# CkIalpha – Casein kinase I isoform alpha, Drosophila melanogaster [P54367]

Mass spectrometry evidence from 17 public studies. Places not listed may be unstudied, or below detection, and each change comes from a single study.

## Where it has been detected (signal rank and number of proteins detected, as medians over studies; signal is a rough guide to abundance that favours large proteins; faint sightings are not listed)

• S2R+ cells; rank 1200 of 4200 (1 study)
• prepupa; rank 1600 of 6900 (1 study)
• head; rank 1300 of 4600 (4 studies, 580 to 1800)
• larva; rank 1700 of 5100 (2 studies, 1500 to 1800)
• whole body; rank 1700 of 4900 (2 studies, 1600 to 1700)
• midgut; rank 1500 of 2400 (1 study)
• flight muscle; rank 1500 of 2200 (1 study)

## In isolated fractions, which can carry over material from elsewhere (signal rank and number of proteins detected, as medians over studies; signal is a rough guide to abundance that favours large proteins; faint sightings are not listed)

• embryo, nucleus; rank 300 of 3600 (1 study)
• embryo, nuclear matrix; rank 190 of 1300 (1 study)
• S2 cells, lipid droplets; rank 950 of 4100 (1 study)

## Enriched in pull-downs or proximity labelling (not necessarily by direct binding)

• Golgi Mgat2-TurboID vs cytosolic V5-TurboID labeling [NeutrAvidin pull-downs of biotinylated proteins from fat body of Drosophila melanogaster larvae 0 h after wing imaginal disc ablation]: 2.2-fold (n=3)
• Hrp48-GFP pull-down vs GFP alone [anti-GFP pull-downs from ovaries of transgenic Drosophila melanogaster flies]: 4.2-fold (n=3)
• Vasa-GFP pull-down vs GFP alone [anti-GFP pull-downs from ovaries of transgenic Drosophila melanogaster flies]: 4.9-fold (n=3)
• poly(I:C) vs poly(C) [nucleic acid affinity pull-downs from lysates of Drosophila melanogaster S2 cells]: 2.3-fold (n=4)
• hangover-GFP anti-GFP IP vs untagged control anti-GFP IP [nuclear extracts of Drosophila S2 cells]: 2.7-fold (n=3)